Title: Proteins in leaves of well-watered wild Australian rice (Oryza australiensis) (rows 1–269 of 1079)

Leaves were taken from greenhouse-grown plants of Oryza australiensis, a perennial wild rice native to northern Australia that copes with erratic water supply. These plants were kept well watered and served as controls for a drought experiment. Proteins were identified by matching spectra against a combined database of protein sequences from fifteen Oryza species.

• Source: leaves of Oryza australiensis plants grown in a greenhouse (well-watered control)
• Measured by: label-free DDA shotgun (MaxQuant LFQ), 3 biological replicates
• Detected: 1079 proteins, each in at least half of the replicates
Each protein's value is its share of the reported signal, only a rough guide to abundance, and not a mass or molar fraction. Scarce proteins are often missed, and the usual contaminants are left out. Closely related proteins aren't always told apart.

gene_or_accession,accession,protein_name,abundance (ppm),detected_in
rbcL,A0A0U1X018,Ribulose bisphosphate carboxylase large chain,69000,3/3
RBCS1,P18566,"Ribulose bisphosphate carboxylase small subunit, chloroplastic 2",45000,3/3
ALDP,Q40677,"Fructose-bisphosphate aldolase, chloroplastic",28000,3/3
atpA,A0A0U1WME5,"ATP synthase subunit alpha, chloroplastic",28000,3/3
Q10EJ0,Q10EJ0,H(+)-transporting two-sector ATPase,24000,3/3
A0A0D3ERP4,A0A0D3ERP4,Carbonic anhydrase,21000,3/3
Os06g0133800,I1PZA0,Os06g0133800 protein,21000,3/3
Os05g0496200,A0A0P0WP33,Phosphoglycerate kinase,21000,3/3
RCA,A0A173G4L7,Rubisco activase alpha isoform,19000,3/3
A0A0E0CUM8,A0A0E0CUM8,Glyceraldehyde-3-phosphate dehydrogenase,17000,3/3
psbC,P0C367,Photosystem II CP43 reaction center protein,16000,3/3
OsI_35663,I1QYW3,"Chlorophyll a-b binding protein, chloroplastic",16000,3/3
Os04g0459500,Q7X8A1,Glyceraldehyde-3-phosphate dehydrogenase,11000,3/3
P0429G06.10,Q69X42,Glycine cleavage system P protein,11000,3/3
Os01g0501800,Q943W1,33 kDa subunit of oxygen evolving system of photosystem II,11000,3/3
GLN2,P14655,"Glutamine synthetase, chloroplastic",11000,3/3
Q10D67,Q10D67,Serine hydroxymethyltransferase,10000,3/3
GLO5,Q6YT73,Glycolate oxidase 5,9900,3/3
CAB2R,P12331,"Chlorophyll a-b binding protein 2, chloroplastic",9900,3/3
I1P3C7,I1P3C7,Phosphoribulokinase,9800,3/3
A0A0E0MLT4,A0A0E0MLT4,NAD-dependent epimerase/dehydratase domain-containing protein,9100,3/3
tufA,Q8W2C3,Elongation factor Tu,9000,3/3
GLU,Q69RJ0,"Ferredoxin-dependent glutamate synthase, chloroplastic",8700,3/3
psbB,P0C362,Photosystem II CP47 reaction center protein,8500,3/3
Os07g0544800,Q0D5P8,"Oxygen-evolving enhancer protein 3, chloroplastic",7900,3/3
A0A0E0KG01,A0A0E0KG01,"Chlorophyll a-b binding protein, chloroplastic",7800,3/3
B1370C05.18-1,Q6YU90,Os02g0101500 protein,6600,3/3
OJ1351_C05.112,Q8GTK4,Chloroplast 23 kDa polypeptide of photosystem II,6600,3/3
A0A0E0JND0,A0A0E0JND0,"Chlorophyll a-b binding protein, chloroplastic",6500,3/3
A0A0E0K8C6,A0A0E0K8C6,Catalase,6200,3/3
PSBS1,Q943K1,"Photosystem II 22 kDa protein 1, chloroplastic",6100,3/3
OsI_14458,Q84JG8,"Chloroplast sedoheptulose-1,7-bisphosphatase",6000,3/3
Os06g0608700,Q69V57,Fructose-bisphosphate aldolase,5800,3/3
A0A0E0L702,A0A0E0L702,"RuBisCO large subunit-binding protein subunit beta, chloroplastic",5700,3/3
A0A0E0MLB8,A0A0E0MLB8,RuBisCO large subunit-binding protein subunit alpha,5700,3/3
psaB,P0C358,Photosystem I P700 chlorophyll a apoprotein A2,5400,3/3
Os04g0623800,Q7XPR2,Aminomethyltransferase,5400,3/3
LFNR2,Q6ZFJ3,"Ferredoxin--NADP reductase, leaf isozyme 2, chloroplastic",5100,3/3
P0585H11.115,Q69UU3,Os07g0108300 protein,5100,3/3
BAS1,Q6ER94,"2-Cys peroxiredoxin BAS1, chloroplastic",5100,3/3
Os08g0560900,Q84PB4,Chloroplast photosystem I reaction center subunit II-like protein,5000,3/3
psaC,P0C359,Photosystem I iron-sulfur center,4900,3/3
REFA1,O64937,Elongation factor 1-alpha,4700,3/3
ATPB,Q01859,"ATP synthase subunit beta, mitochondrial",4700,3/3
B8BHM5,B8BHM5,Uncharacterized protein,4600,3/3
Os08g0502700,Q6ZFI6,Os08g0502700 protein,4600,3/3
GLO1,Q10CE4,Glycolate oxidase 1,4600,3/3
RCABP69,Q6Z411,"Chlorophyll a-b binding protein, chloroplastic",4600,3/3
Os03g0267300,O64422,"Fructose-1,6-bisphosphatase, chloroplastic",4500,3/3
psaA,Q6ENH4,Photosystem I P700 chlorophyll a apoprotein A1,4400,3/3
P0569E11.2-1,Q69K00,Os09g0535000 protein,4400,3/3
PSI-F,Q9ZSU5,Photosystem-1 F subunit,4400,3/3
P0580A11.134,Q84NW1,Os07g0513000 protein,4400,3/3
LOC_Os03g56280,Q7XZW5,Malate dehydrogenase,4300,3/3
GAPC2,Q7FAH2,"Glyceraldehyde-3-phosphate dehydrogenase 2, cytosolic",4100,3/3
Q7M1Y7,Q7M1Y7,Photosystem II oxygen-evolving complex protein 2,4000,3/3
LOC_Os03g17070,Q84PA4,"ATP synthase B chain, chloroplast, putative, expressed",3900,3/3
A0A0E0EN70,A0A0E0EN70,Cytochrome f,3800,3/3
GDCSH,A3C6G9,"Glycine cleavage system H protein, mitochondrial",3700,3/3
UGP,Q93X08,UTP--glucose-1-phosphate uridylyltransferase,3700,3/3
A0A0E0LM43,A0A0E0LM43,Cytochrome b6-f complex iron-sulfur subunit,3500,3/3
psbA,P0C432,Photosystem II protein D1,3500,3/3
OsJ_17967,I1PU83,Uncharacterized protein,3400,3/3
petB,A0A1W5HQC7,Cytochrome b6,3400,3/3
Os04g0490800,Q7X7H3,OSJNBa0076N16.12 protein,3400,3/3
Os07g0562700,Q6ZF30,"Chlorophyll a-b binding protein, chloroplastic",3300,3/3
A0A0E0JWV2,A0A0E0JWV2,"Chlorophyll a-b binding protein, chloroplastic",3300,3/3
Os08g0435900,Q6YWJ7,"Chlorophyll a-b binding protein, chloroplastic",3200,3/3
OsI_21320,A2Y8E0,"Ferredoxin--NADP reductase, leaf isozyme 1, chloroplastic",3100,3/3
OsI_37722,B8BNI3,"Photosystem I reaction center subunit N, chloroplastic",3100,3/3
Os02g0750100,Q6Z8K7,Os02g0750100 protein,3100,3/3
PRXIIE-2,Q7F8S5,"Peroxiredoxin-2E-2, chloroplastic",3100,3/3
FTSH2,Q655S1,"ATP-dependent zinc metalloprotease FTSH 2, chloroplastic",3000,3/3
Os01g0328700,I1NMR3,Dihydrolipoyl dehydrogenase,2900,3/3
Os04g0457000,Q7XV11,"Chlorophyll a-b binding protein, chloroplastic",2800,3/3
Os12g0624000/Os12g0623900,Q2QLY4,5-methyltetrahydropteroyltriglutamate--homocysteine methyltransferase 2,2600,3/3
OsJ_24033,Q6Z3V7,Putative Photosystem I reaction center subunit IV,2600,3/3
P0534H07.29-2,Q6ZEZ1,Putative ribose-5-phosphate isomerase,2600,3/3
FTSH1,Q5Z974,"ATP-dependent zinc metalloprotease FTSH 1, chloroplastic",2600,3/3
A0A0E0LLV5,A0A0E0LLV5,"Oxygen-evolving enhancer protein 3, chloroplastic",2500,3/3
Q6H4L2,Q6H4L2,Elongation factor 2,2400,3/3
A0A0E0MKU8,A0A0E0MKU8,Clp R domain-containing protein,2400,3/3
A0A0E0LH12,A0A0E0LH12,non-specific serine/threonine protein kinase,2400,3/3
A0A0E0MID1,A0A0E0MID1,Uncharacterized protein,2400,3/3
ACT1,A2XLF2,Actin-1,2300,3/3
TPI,P48494,"Triosephosphate isomerase, cytosolic",2300,3/3
PETE,Q0DFC9,"Plastocyanin, chloroplastic",2300,3/3
Os05g0574400,Q6F361,Malate dehydrogenase,2300,3/3
APX8,Q69SV0,"Probable L-ascorbate peroxidase 8, chloroplastic",2200,3/3
A2XVY3,A2XVY3,"Elongation factor G, chloroplastic",2200,3/3
OsJ_33804,I1QZZ3,Adenosylhomocysteinase,2200,3/3
TRXM,Q9ZP20,"Thioredoxin M5, chloroplastic",2200,3/3
atpF,P0C2Z0,"ATP synthase subunit b, chloroplastic",2200,3/3
Os01g0978100,Q5JNB0,Cysteine synthase,2100,3/3
NDKR,Q07661,Nucleoside diphosphate kinase 1,2100,3/3
GER5,Q6ZBZ2,Germin-like protein 8-14,2100,3/3
OSJNBb0033N16.5,Q9AUQ4,Os03g0712700 protein,2100,3/3
Cab26,Q9ZSU0,"Chlorophyll a-b binding protein, chloroplastic",2000,3/3
A0A0E0DTH3,A0A0E0DTH3,Phosphoglycerate kinase,2000,3/3
THI1,Q7XXS4,"Thiamine thiazole synthase, chloroplastic",2000,3/3
OJ1664_D08.107,I1Q912,NAD-dependent epimerase/dehydratase domain-containing protein,1900,3/3
Os04g0602100,Q0JAF4,Os04g0602100 protein,1900,3/3
Os01g0711400,A2WUC5,Glycine cleavage system P protein,1900,3/3
RPL12-2,O22386,Large ribosomal subunit protein bL12c,1900,3/3
A0A0E0L498,A0A0E0L498,Phosphoglycerate kinase,1900,3/3
OsI_29063,A2YUR3,Enoyl reductase (ER) domain-containing protein,1800,3/3
GAPC1,Q0J8A4,"Glyceraldehyde-3-phosphate dehydrogenase 1, cytosolic",1800,3/3
SODCP,P93407,"Superoxide dismutase [Cu-Zn], chloroplastic",1800,3/3
B8AXB4,B8AXB4,glutathione transferase,1700,3/3
Os08g0242700,Q0J709,"ACT domain-containing protein DS12, chloroplastic",1700,3/3
Os06g0196300,P0C5D5,"Peroxiredoxin Q, chloroplastic",1700,3/3
Os08g0440800,Q6Z9G0,Glyceraldehyde-3-phosphate dehydrogenase,1700,3/3
RCS1,Q9XEA6,Cysteine synthase,1700,3/3
OJ1767_D02.15-2,Q6ZGJ8,Os02g0768600 protein,1700,3/3
Q69JX7,Q69JX7,Ribonuclease 3,1700,3/3
Q5QMK7,Q5QMK7,"phosphoglycerate mutase (2,3-diphosphoglycerate-independent)",1600,3/3
RPS19A,P40978,Small ribosomal subunit protein eS19,1600,3/3
OsI_28997,A2YUJ2,phosphoenolpyruvate carboxylase,1600,3/3
Os05g0595400,Q5TKF4,Nucleoside diphosphate kinase,1600,3/3
ADI1,Q0J8M2,"Ferredoxin-1, chloroplastic",1600,3/3
A0A0E0MK58,A0A0E0MK58,Fructose-bisphosphate aldolase,1600,3/3
PETs,Q2QP54,"Polyprotein of EF-Ts, chloroplastic",1600,3/3
Os10g0462900,Q8H903,60 kDa chaperonin,1600,3/3
OsI_38129,A2ZJY0,"Photosystem I reaction center subunit XI, chloroplastic",1600,3/3
Os10g0478200,Q7XDC8,"Malate dehydrogenase, cytoplasmic",1600,3/3
P0528E04.36-1,Q69Y99,Chaperonin,1500,3/3
Os02g0794700,Q6K669,"Leucine aminopeptidase 2, chloroplastic",1500,3/3
A0A0E0LIH5,A0A0E0LIH5,NAD-dependent epimerase/dehydratase domain-containing protein,1500,3/3
CYP-1,I0J186,Peptidyl-prolyl cis-trans isomerase,1500,3/3
Os02g0634500,Q6H7I9,ATP-dependent Clp protease proteolytic subunit,1400,3/3
I1QRD1,I1QRD1,Chloroplast 28 kDa ribonucleoprotein,1400,3/3
HSP81-1,Q0J4P2,Heat shock protein 81-1,1400,3/3
A2YS77,A2YS77,"Photosystem II 10 kDa polypeptide, chloroplastic",1400,3/3
Os04g0656100,Q7XPY2,Plasma membrane ATPase,1400,3/3
A0A0E0E0X6,A0A0E0E0X6,"Glutamate-1-semialdehyde 2,1-aminomutase, chloroplastic",1400,3/3
Os01g0191200,I1NL09,Acid phosphatase,1400,3/3
ENO1,Q42971,Enolase,1400,3/3
LOC_Os03g21560,Q10LV7,Os03g0333400 protein,1400,3/3
Os02g0797500,Q6KAJ2,Aspartate aminotransferase,1400,3/3
I1NXN0,I1NXN0,Phosphoglycerate kinase,1300,3/3
CFBP1,Q0JHF8,"Fructose-1,6-bisphosphatase, cytosolic",1300,3/3
Os01g0502700,Q94E96,Probable histone H2A.5,1200,3/3
OJ1065_B06.19-1,Q6ZL95,"Chlorophyll a-b binding protein, chloroplastic",1200,3/3
A0A0E0K4I0,A0A0E0K4I0,ADP/ATP translocase,1200,3/3
CHLI,Q53RM0,"Magnesium-chelatase subunit ChlI, chloroplastic",1200,3/3
LOC_Os10g35010,Q7XD45,"Chloroplast inner envelope protein, putative, expressed",1200,3/3
GF14C,Q6ZKC0,14-3-3-like protein GF14-C,1200,3/3
B9F342,B9F342,Peptidase M16C associated domain-containing protein,1100,3/3
A0A0E0LWK4,A0A0E0LWK4,alanine--glyoxylate transaminase,1100,3/3
A0A0E0FLH9,A0A0E0FLH9,"Ferredoxin--nitrite reductase, chloroplastic",1100,3/3
Os06g0701100,P35683,Eukaryotic initiation factor 4A-1,1100,3/3
I1Q8E7,I1Q8E7,PDZ domain-containing protein,1100,3/3
HCF136,Q5Z5A8,"Photosystem II stability/assembly factor HCF136, chloroplastic",1100,3/3
Os06g0264800,Q5Z6P4,Os06g0264800 protein,1000,3/3
I1Q8J5,I1Q8J5,Pyruvate kinase,1000,3/3
RPE,Q9ZTP5,"Ribulose-phosphate 3-epimerase, chloroplastic",990,3/3
I1NQP9,I1NQP9,Phosphoribulokinase/uridine kinase domain-containing protein,970,3/3
Os11g0455800,I1QZZ4,Serine hydroxymethyltransferase,960,3/3
A0A0E0EZG4,A0A0E0EZG4,NADPH-protochlorophyllide oxidoreductase,940,3/3
ZIP1,Q9SDJ2,Magnesium-protoporphyrin IX monomethyl ester [oxidative] cyclase,940,3/3
FBA3,Q5N725,"Fructose-bisphosphate aldolase 3, cytoplasmic",940,3/3
Q10MB2,Q10MB2,Small ribosomal subunit protein bS1c,920,3/3
DJA8/DJA7B/DJA7A,P0DO03,"Chaperone protein dnaJ A8, chloroplastic",920,3/3
A0A0E0M950,A0A0E0M950,Uncharacterized protein,920,3/3
APX4,Q6ZJJ1,"Probable L-ascorbate peroxidase 4, peroxisomal",910,3/3
LOC_Os03g36750,Q10I42,"HAD-superfamily hydrolase, subfamily IA, variant 3 containing protein, expressed",900,3/3
A0A0E0KM67,A0A0E0KM67,sulfate adenylyltransferase,890,3/3
GLYI-11,Q948T6,Lactoylglutathione lyase,890,3/3
A0A0E0JT13,A0A0E0JT13,Uncharacterized protein,870,3/3
Os08g0557100,Q6ZJ16,Os08g0557100 protein,860,3/3
RPS27AB,P51431,Ubiquitin-ribosomal protein eS31y fusion protein,850,3/3
psbE,P0C368,Cytochrome b559 subunit alpha,840,3/3
LOC_Os03g46770,Q10FE5,"Retrotransposon protein, putative, Ty1-copia subclass, expressed",840,3/3
A0A0E0KJK7,A0A0E0KJK7,Malate dehydrogenase,830,3/3
DHAR2,Q67UK9,"Probable glutathione S-transferase DHAR2, chloroplastic",820,3/3
B9F6V9,B9F6V9,S5 DRBM domain-containing protein,810,3/3
Os08g0504500,Q6ZK86,Os08g0504500 protein,800,3/3
LOC_Os11g38260,Q2R1S1,"Harpin binding protein 1, putative, expressed",790,3/3
Os06g0308000,Q5Z4M6,Os06g0308000 protein,780,3/3
A0A0E0L2B1,A0A0E0L2B1,TPM domain-containing protein,760,3/3
A0A0E0E0B3,A0A0E0E0B3,Aldehyde dehydrogenase domain-containing protein,760,3/3
atpE,P0C2Z1,"ATP synthase epsilon chain, chloroplastic",760,3/3
OsI_35105,B8BJ39,"Pyruvate kinase 1, cytosolic",740,3/3
Os08g0545200,Q6ZBH2,Os08g0545200 protein,720,3/3
A0A0E0LG62,A0A0E0LG62,Alanine aminotransferase 2,720,3/3
rpl2-A,P0C495,Large ribosomal subunit protein uL2cz/uL2cy,720,3/3
A0A0E0JUM6,A0A0E0JUM6,Catalase,710,3/3
Os07g0577700,Q6ZL94,"Succinate--CoA ligase [ADP-forming] subunit alpha, mitochondrial",710,3/3
Os02g0180200,I1NXV9,Os02g0180200 protein,710,3/3
A2YIM5,A2YIM5,40S ribosomal protein S18,710,3/3
A0A0E0LUH0,A0A0E0LUH0,Enoyl reductase (ER) domain-containing protein,700,3/3
AGPS2,P15280,"Glucose-1-phosphate adenylyltransferase small subunit 2, chloroplastic/amyloplastic/cytosolic",700,3/3
PIP1-2,Q7XSQ9,Probable aquaporin PIP1-2,690,3/3
Os07g0614500,Q40680,Elongation factor 1-delta 1,690,3/3
LOC_Os11g13850,Q53N80,Os11g0242400 protein,690,3/3
A0A0E0CR03,A0A0E0CR03,Rhodanese domain-containing protein,690,3/3
Os12g0615400,Q2QM69,"2-methyl-6-phytyl-1,4-hydroquinone methyltransferase 2, chloroplastic",690,3/3
A0A0E0M3V5,A0A0E0M3V5,Triosephosphate isomerase,680,3/3
Os05g0388500,Q60E59,Ribosomal protein,680,3/3
OsI_04777,B8A7P7,Rhodanese domain-containing protein,680,3/3
A0A0E0KXG3,A0A0E0KXG3,Peptidyl-prolyl cis-trans isomerase,670,3/3
OsI_09074,B8AJ45,Uncharacterized protein,670,3/3
LOC_Os11g29190,Q2R4A1,Small ribosomal subunit protein uS7c,670,3/3
LOC_Os03g41510,Q10GW1,"Oxidoreductase, aldo/keto reductase family protein, expressed",670,3/3
A0A0E0M2E4,A0A0E0M2E4,Histidine kinase/HSP90-like ATPase domain-containing protein,660,3/3
Os07g0662500,P29545,Elongation factor 1-beta,640,3/3
Os01g0851700,Q8LQ33,"Alpha-1,4 glucan phosphorylase",640,3/3
Os08g0382400,Q6YW78,Os08g0382400 protein,640,3/3
ISPG,Q6K8J4,"4-hydroxy-3-methylbut-2-en-1-yl diphosphate synthase (ferredoxin), chloroplastic",630,3/3
RPL5,Q9ZST0,Large ribosomal subunit protein uL5c,630,3/3
OJ1343_B12.101,Q8GSK5,Aldo/keto reductase family-like protein,620,3/3
RACK1A,P49027,Small ribosomal subunit protein RACK1z,620,3/3
OJ1729_E01.25,Q6Z5B2,Beta-amylase,610,3/3
Os06g0705100,Q5Z8V3,Os06g0705100 protein,610,3/3
A0A0E0MK40,A0A0E0MK40,Ribosomal protein L3,600,3/3
OsJ_14706,B9FF16,"1,4-alpha-glucan branching enzyme",600,3/3
I1QZQ9,I1QZQ9,Mitochondrial carrier protein,600,3/3
rpl16,P0C443,Large ribosomal subunit protein uL16c,600,3/3
I1Q355,I1Q355,Vacuolar proton pump subunit B,590,3/3
LOC_Os03g01030,Q10T66,Expressed protein,580,3/3
Os06g0662000,I1Q4C4,Os06g0662000 protein,580,3/3
PSBS2,Q0J8R9,"Photosystem II 22 kDa protein 2, chloroplastic",580,3/3
A0A0E0MAU0,A0A0E0MAU0,Nucleoside diphosphate kinase,580,3/3
Os07g0148900,Q84PB5,Os07g0148900 protein,570,3/3
TCTP,P35681,Translationally-controlled tumor protein homolog,570,3/3
Os05g0395000,Q75HW4,Os05g0395000 protein,560,3/3
A0A0E0JBC1,A0A0E0JBC1,Subtilisin-like protease,560,3/3
ADHIII,A2XAZ3,Alcohol dehydrogenase class-3,560,3/3
OsI_08139,A2X7E9,Adenosine kinase,560,3/3
LOC_Os12g42550,H2KX66,"Methyl-CpG binding domain containing protein, expressed",550,3/3
LOC_Os10g38700,Q8S718,"Glutathione S-transferase GSTU6, putative, expressed",550,3/3
I1PBD9,I1PBD9,Large ribosomal subunit protein uL6c,550,3/3
OsI_19308,B8AW41,NAD(P)-binding domain-containing protein,540,3/3
A0A0E0MPT2,A0A0E0MPT2,Cysteine synthase,540,3/3
Os12g0548300,A3CI79,Nucleoside diphosphate kinase,530,3/3
I1P7R9,I1P7R9,"Photosynthetic NDH subunit of subcomplex B 2, chloroplastic",530,3/3
LOC_Os10g42299,Q7XBY4,"Mitochondrial carnitine/acylcarnitine carrier, putative, expressed",520,3/3
ppc,F1T2K8,Phosphoenolpyruvate carboxylase,520,3/3
Os08g0116500,Q69UI8,Os08g0116500 protein,520,3/3
Os05g0573700,Q65XK0,"Ketol-acid reductoisomerase, chloroplastic",510,3/3
A0A0E0LQX6,A0A0E0LQX6,60S acidic ribosomal protein P0,510,3/3
OsJ_18396,B9FI18,NAD-dependent epimerase/dehydratase domain-containing protein,510,3/3
A0A0E0JKC4,A0A0E0JKC4,6-phosphogluconate dehydrogenase NADP-binding domain-containing protein,510,3/3
Os04g0349500,Q0JDZ7,40S ribosomal protein S8,510,3/3
Q7XIX1,Q7XIX1,Peroxidase,510,3/3
RPS4,P49398,Small ribosomal subunit protein eS4,510,3/3
OJ1119_A01.23-1,Q6KA00,Os02g0822600 protein,500,3/3
Os01g0210500,Q9LD82,Os01g0210500 protein,500,3/3
PIP2-7,Q651D5,Probable aquaporin PIP2-7,490,3/3
Q0D9G9,Q0D9G9,Endoplasmin homolog,490,3/3
SAM1,A2Y053,S-adenosylmethionine synthase 1,490,3/3
OsI_32951,B8BG13,"phosphoglucomutase (alpha-D-glucose-1,6-bisphosphate-dependent)",490,3/3
RPS10-2/RPS10-1,P0DKK9,Small ribosomal subunit protein eS10y,480,3/3
OsJ_28231,A3BVM0,NmrA-like domain-containing protein,480,3/3
OsJ_12727,B9F5W8,Small ribosomal subunit protein uS9c,480,3/3
Os07g0570700,A3BLC3,"Ribosome-recycling factor, chloroplastic",480,3/3
A0A0E0KIQ0,A0A0E0KIQ0,Glucose-1-phosphate adenylyltransferase,470,3/3
OJ1572_F02.11,Q6H883,Putative inorganic diphosphatase,470,3/3
A0A0E0M948,A0A0E0M948,Uncharacterized protein,470,3/3
Os09g0446800,Q67UE5,Os09g0446800 protein,460,3/3
Os08g0562100,Q6YYW3,Os08g0562100 protein,460,3/3
Os08g0485900,I1QJL9,Os08g0485900 protein,460,3/3
A0A0E0M7Q2,A0A0E0M7Q2,NAD-dependent epimerase/dehydratase domain-containing protein,450,3/3
A0A0E0BX91,A0A0E0BX91,Histone H2B,450,2/3
OsI_10505,I1P8U5,mitochondrial processing peptidase,440,3/3
LOC_Os03g08440,Q10QU8,40S ribosomal protein SA,440,3/3
A0A0E0H916,A0A0E0H916,NAD(P)H dehydrogenase subunit H,440,3/3
Q94GE8,Q94GE8,Expressed protein,430,3/3
LOC_Os03g05730,Q10RP0,"Cell division cycle protein 48, putative, expressed",430,3/3

Rubisco large and small subunits lead the list, followed by Calvin cycle enzymes, thylakoid complexes and photorespiratory enzymes such as glycolate oxidase, the glycine cleavage P protein, serine hydroxymethyltransferase and aminomethyltransferase, as expected for a photosynthesising leaf. Because this species has a poorly annotated proteome, most proteins are named after their counterparts in cultivated rice or other Oryza species.